mat-2 (Anaphase-promoting complex subunit 1), Caenorhabditis elegans [O18191]

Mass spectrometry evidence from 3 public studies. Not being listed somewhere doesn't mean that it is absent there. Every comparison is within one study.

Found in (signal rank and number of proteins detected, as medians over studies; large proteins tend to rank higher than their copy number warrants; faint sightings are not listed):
L4 larva	no. 3900 of 6000 (1 study)
young adult	no. 3700 of 5400 (1 study)

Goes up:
day 6 vs day 0, wild type — insoluble protein aggregates from Caenorhabditis elegans — 2.1x (n=3)
cisplatin (300 ug/ml, 6 h) vs untreated, in sek-1 mutants — 1-day-old adult Caenorhabditis elegans sek-1 mutant worms — 1.3x (n=4)